Phpt1 (14 kDa phosphohistidine phosphatase), Mus musculus (entries 1 to 198 of 396)

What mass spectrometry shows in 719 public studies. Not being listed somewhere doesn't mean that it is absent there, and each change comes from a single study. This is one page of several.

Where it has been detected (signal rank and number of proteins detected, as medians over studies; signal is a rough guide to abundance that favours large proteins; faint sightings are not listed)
- rectus femoris muscle | rank 200 of 2700 (1 study)
- round spermatids | rank 330 of 6100 (2 studies, 320 to 340)
- muscle | rank 350 of 3500 (2 studies, 320 to 380)
- gastrocnemius muscle | rank 350 of 2700 (7 studies, 100 to 490)
- soleus muscle | rank 430 of 3500 (8 studies, middle half 310 to 560)
- muscle-tendon junction | rank 420 of 3400 (1 study)
- pancreatic epithelial cells | rank 540 of 5400 (1 study)
- skeletal muscle | rank 430 of 3200 (17 studies, middle half 350 to 550)
- tibialis anterior muscle | rank 330 of 1900 (4 studies, 130 to 1200)
- cortical projection neurons | rank 340 of 1400 (1 study)
- urine | rank 230 of 610 (4 studies, 85 to 280)
- right ventricle | rank 640 of 4800 (4 studies, 530 to 940)
- neural retina | rank 730 of 6200 (2 studies, 330 to 1100)
- left ventricle | rank 630 of 4600 (7 studies, 200 to 980)
- midbrain | rank 670 of 5100 (1 study)
- quadriceps muscle | rank 530 of 3100 (3 studies, 360 to 580)
- oocytes and preimplantation embryos | rank 520 of 2600 (1 study)
- pancreatic cancer organoids | rank 720 of 5100 (1 study)
- small cell lung cancer cells | rank 780 of 5700 (1 study)
- preMegE bone marrow progenitors | rank 680 of 4200 (1 study)
- nucleus pulposus | rank 700 of 4300 (1 study)
- primary neurons | rank 1100 of 9200 (1 study)
- heart infarct border zone | rank 600 of 2900 (1 study)
- oocytes | rank 500 of 2000 (7 studies, 130 to 680)
- spleen T cells | rank 640 of 3300 (1 study)
- morula | rank 550 of 2400 (4 studies, 400 to 2300)
- hematopoietic progenitor cells | rank 920 of 6600 (1 study)
- thymus | rank 1000 of 7800 (3 studies, 870 to 1100)
- sperm | rank 760 of 4200 (3 studies, 590 to 870)
- cortico-hippocampal neurons | rank 730 of 3800 (1 study)
- cardiac outflow tract | rank 940 of 6200 (1 study)
- extensor digitorum longus muscle | rank 690 of 3400 (2 studies, 590 to 790)
- heart | rank 720 of 3600 (33 studies, middle half 570 to 1100)
- olfactory bulb | rank 720 of 3600 (3 studies, 610 to 1300)
- heart left ventricle | rank 640 of 2900 (7 studies, 480 to 1500)
- thoracic aorta | rank 1100 of 7900 (1 study)
- mini-oocytes | rank 980 of 6000 (1 study)
- 8-cell embryo | rank 550 of 1900 (4 studies, 460 to 2300)
- retina | rank 710 of 3100 (15 studies, middle half 600 to 980)
- microglia | rank 1000 of 6100 (8 studies, middle half 700 to 1200)
- preCFU-E bone marrow progenitors | rank 870 of 4400 (1 study)
- triceps brachii muscle | rank 580 of 2000 (1 study)
- CD4+ T cells | rank 1000 of 6100 (9 studies, middle half 930 to 1400)
- Hoxb8-FL cells | rank 670 of 2600 (1 study)
- testis | rank 940 of 5200 (9 studies, middle half 480 to 1200)
- 4-cell embryo | rank 540 of 1700 (4 studies, 420 to 2100)
- trachea | rank 480 of 1300 (1 study)
- embryonic cerebral cortex | rank 1100 of 6200 (2 studies)
- 2-cell embryo | rank 590 of 1800 (2 studies, 500 to 670)
- frontal cortex | rank 890 of 4200 (3 studies, 470 to 970)
- cortical cultures (Mus musculus with Human alphaherpesvirus 1) | rank 880 of 4100 (1 study)
- full-grown oocytes | rank 780 of 3200 (2 studies, 740 to 820)
- MIN6 cells | rank 1000 of 5600 (2 studies, 760 to 1300)
- sciatic nerve | rank 1100 of 6400 (5 studies, 910 to 1900)
- metaphase II oocytes | rank 570 of 1600 (1 study)
- cortical cultures | rank 910 of 4200 (1 study)
- neocortex | rank 1000 of 5100 (1 study)
- cerebrospinal fluid | rank 600 of 1800 (5 studies, 360 to 950)
- hypothalamus | rank 890 of 3900 (9 studies, middle half 830 to 950)
- activated splenocytes | rank 1000 of 5000 (1 study)
- lens | rank 790 of 3100 (2 studies, 500 to 1100)
- 1-cell embryo | rank 640 of 2000 (2 studies, 560 to 730)
- spinal cord stem cell cultures | rank 1000 of 4900 (1 study)
- astrocytes | rank 1200 of 6800 (2 studies, 620 to 1800)
- pancreatic islets | rank 1100 of 5900 (5 studies, 660 to 1600)
- pancreas | rank 1300 of 7400 (2 studies, 1100 to 1500)
- pancreatic cancer cells | rank 1300 of 7100 (1 study)
- epididymal white adipose tissue | rank 1000 of 4800 (5 studies, 690 to 1900)
- brainstem | rank 1100 of 5000 (2 studies)
- ovary | rank 1300 of 6900 (2 studies, 850 to 1700)
- spinal cord | rank 900 of 3400 (4 studies, 630 to 1100)
- renal proximal tubule cells | rank 700 of 2000 (1 study)
- cerebellum | rank 940 of 3600 (11 studies, middle half 790 to 1100)
- marginal zone B cells | rank 1100 of 4900 (1 study)
- pelvis | rank 1200 of 6100 (1 study)
- splenic marginal zone B cells | rank 1100 of 4900 (1 study)
- femur | rank 960 of 3700 (2 studies, 620 to 1300)
- diaphragm | rank 1200 of 6100 (1 study)
- tendon | rank 960 of 3600 (1 study)
- blastocyst | rank 1000 of 4200 (5 studies, 730 to 3800)
- MH22a cells | rank 1300 of 6300 (1 study)
- forearm bone | rank 1300 of 6400 (1 study)
- cortical neurons | rank 1200 of 5200 (8 studies, middle half 930 to 1700)
- cochlea | rank 580 of 1300 (1 study)
- cerebral cortex | rank 1100 of 4800 (14 studies, middle half 860 to 1300)
- striatum | rank 1200 of 5400 (8 studies, middle half 1000 to 1500)
- stomach | rank 1500 of 7700 (3 studies, 1500 to 2600)
- skin fibroblasts | rank 1200 of 5400 (1 study)
- inhibitory forebrain neurons | rank 1100 of 3800 (1 study)
- germinal vesicle oocytes | rank 1100 of 3800 (2 studies, 520 to 1600)
- aorta | rank 1100 of 4000 (4 studies, 720 to 1500)
- mIMCD-3 cells | rank 1200 of 5100 (2 studies, 790 to 1700)
- forebrain excitatory neurons | rank 1200 of 4700 (1 study)
- bone marrow inflammatory monocytes | rank 1400 of 6700 (1 study)
- orthotopic ovarian tumor | rank 530 of 930 (1 study)
- cardiomyocytes | rank 1300 of 5500 (3 studies, 780 to 2200)
- lens fiber cells | rank 850 of 2300 (1 study)
- dorsal root ganglion | rank 1600 of 7900 (3 studies, 920 to 3600)
- blood progenitor cells | rank 1600 of 8300 (1 study)
- kidney | rank 1300 of 5100 (26 studies, middle half 1000 to 1500)
- Paneth cells (Mus musculus with Salmonella enterica) | rank 1200 of 4600 (1 study)
- Pfa1 cells | rank 1200 of 4100 (1 study)
- Ba/F3 cells | rank 1300 of 4900 (3 studies, 1300 to 1800)
- cortex | rank 1200 of 4200 (3 studies, 690 to 3800)
- Paneth cells | rank 1300 of 4600 (1 study)
- spleen | rank 1600 of 7000 (10 studies, middle half 1100 to 2100)
- reprogrammed hepatocytes | rank 1200 of 3800 (1 study)
- peritoneal macrophages | rank 1600 of 6800 (1 study)
- nucleus accumbens | rank 820 of 1900 (3 studies, 780 to 850)
- MII oocytes | rank 1200 of 3800 (4 studies, 290 to 2000)
- blood plasma | rank 940 of 2400 (1 study)
- hippocampus | rank 1300 of 4200 (41 studies, middle half 890 to 1800)
- AML12 cells | rank 1500 of 5800 (2 studies, 1200 to 1700)
- right atrium | rank 1400 of 5500 (2 studies, 970 to 1900)
- calvarial osteoblasts | rank 1400 of 4800 (1 study)
- hematopoietic stem cells | rank 760 of 1500 (3 studies, 640 to 4200)
- CD8+ T cells | rank 1600 of 6600 (13 studies, middle half 1100 to 2200)
- KPK cells | rank 1200 of 3700 (1 study)
- leukemia stem cells | rank 1500 of 6100 (2 studies, 1100 to 2000)
- pre-B cells | rank 1100 of 3000 (2 studies, 470 to 1700)
- hippocampal neurons | rank 1700 of 7300 (2 studies, 1500 to 1900)
- flexor digitorum brevis muscle | rank 810 of 1700 (1 study)
- Th2 cells | rank 1700 of 7200 (2 studies)
- left atrium | rank 1500 of 5300 (2 studies, 850 to 2100)
- spermatocytes | rank 1700 of 7000 (1 study)
- sublingual gland | rank 1300 of 3900 (1 study)
- retinal progenitor cells | rank 1400 of 4700 (1 study)
- prostate | rank 1100 of 3100 (2 studies, 860 to 1400)
- cultured microglia | rank 1700 of 7000 (1 study)
- late 2-cell embryo | rank 1500 of 5200 (2 studies, 1200 to 1800)
- corpus callosum | rank 1500 of 5100 (2 studies, 790 to 2200)
- glomerulus | rank 1400 of 4200 (5 studies, 640 to 2300)
- aortic arch | rank 860 of 1700 (1 study)
- motor cortex | rank 950 of 2100 (1 study)
- thalamus | rank 1500 of 5200 (2 studies, 980 to 2000)
- LSK hematopoietic stem and progenitor cells | rank 830 of 1500 (1 study)
- brain | rank 1500 of 4700 (44 studies, middle half 1000 to 2100)
- reticulocytes | rank 960 of 2000 (1 study)
- circle of Willis | rank 1400 of 4000 (1 study)
- glomeruli | rank 2100 of 9700 (1 study)
- intestine | rank 1700 of 6000 (4 studies, 930 to 2400)
- ventral mesencephalon | rank 840 of 1500 (1 study)
- brain endothelial cells | rank 1500 of 4900 (4 studies, 1200 to 3200)
- primary myoblasts | rank 1700 of 6000 (1 study)
- back skin | rank 1300 of 3600 (1 study)
- Hoxb8 progenitor cells | rank 1500 of 4800 (1 study)
- iKras PDAC cells | rank 1600 of 5100 (1 study)
- T cells | rank 1600 of 5100 (4 studies, 510 to 1800)
- AML cells | rank 1700 of 5600 (1 study)
- posterior presomitic mesoderm | rank 1900 of 7400 (1 study)
- paw skin | rank 1900 of 6900 (2 studies, 1200 to 2600)
- spinal cord neural stem cells | rank 1600 of 5400 (1 study)
- subcutaneous white adipose tissue | rank 1800 of 6100 (3 studies, 880 to 2700)
- medial forebrain bundle | rank 870 of 1500 (1 study)
- neural stem cells | rank 1400 of 3600 (4 studies, 1000 to 3100)
- Neuro-2a cells | rank 1900 of 6900 (3 studies, 970 to 2000)
- calvaria | rank 1500 of 4600 (1 study)
- naive CD4+ T cells | rank 1400 of 3800 (3 studies, 830 to 1700)
- colon | rank 1400 of 3700 (10 studies, middle half 1200 to 1700)
- BV-2 cells | rank 1800 of 6200 (3 studies, 1100 to 3400)
- 3T3-L1 adipocytes | rank 1300 of 3000 (1 study)
- cancer-associated fibroblasts | rank 1800 of 5500 (1 study)
- jejunum | rank 1800 of 5400 (3 studies, 1700 to 2400)
- ventral tegmental area | rank 1400 of 3200 (1 study)
- muscle stem cells | rank 1800 of 5900 (2 studies, 1100 to 2600)
- visceral adipose tissue | rank 1900 of 6300 (2 studies, 1500 to 2400)
- late 1-cell embryo | rank 1800 of 5200 (2 studies, 1400 to 2100)
- peripheral nerve | rank 1300 of 2900 (1 study)
- anterior presomitic mesoderm | rank 2100 of 7500 (1 study)
- cortical astrocytes | rank 2000 of 6500 (1 study)
- podocytes | rank 1800 of 5500 (2 studies, 1300 to 2300)
- brown adipose tissue | rank 1600 of 4500 (10 studies, middle half 1300 to 2100)
- lung | rank 1900 of 5700 (18 studies, middle half 1200 to 2500)
- splenic CD4+ T cells | rank 1000 of 1700 (1 study)
- somites | rank 2100 of 7500 (1 study)
- small intestine | rank 2000 of 6900 (1 study)
- prefrontal cortex | rank 1900 of 5600 (4 studies, 1300 to 3900)
- spermatogonia | rank 1900 of 5900 (2 studies, 1600 to 2200)
- neural progenitor cells | rank 1700 of 4600 (2 studies, 620 to 2800)
- lung tumor | rank 1800 of 5000 (2 studies, 1700 to 1800)
- cecum | rank 1600 of 4200 (1 study)
- forebrain | rank 1700 of 4700 (2 studies, 820 to 2600)
- Y1 cells | rank 1500 of 3400 (1 study)
- caudate putamen | rank 980 of 1500 (1 study)
- embryo | rank 1900 of 5400 (2 studies, 1000 to 2800)
- natural killer cells | rank 1700 of 4600 (2 studies, 1400 to 2000)
- pluripotent stem cells | rank 2100 of 7000 (1 study)
- NSC-34 cells | rank 2000 of 6300 (1 study)
- liver | rank 1900 of 5100 (75 studies, middle half 1400 to 2300)
- embryonic fibroblasts | rank 1900 of 5500 (23 studies, middle half 1500 to 2900)
- naive CD8+ T cells | rank 1800 of 4700 (2 studies, 1200 to 2400)
- dentate gyrus granule cell layer | rank 1600 of 3700 (1 study)
- cultured hippocampal neurons | rank 1700 of 4400 (1 study)
- Purkinje cells | rank 1400 of 2600 (1 study)
- cortical thymic epithelial cells | rank 1400 of 2900 (1 study)
- subcutaneous adipose tissue | rank 2100 of 6200 (2 studies, 1800 to 2400)
- lung fibroblasts | rank 2200 of 7100 (1 study)
- kidney (Mus musculus with Mouse kidney parvovirus) | rank 1200 of 2100 (1 study)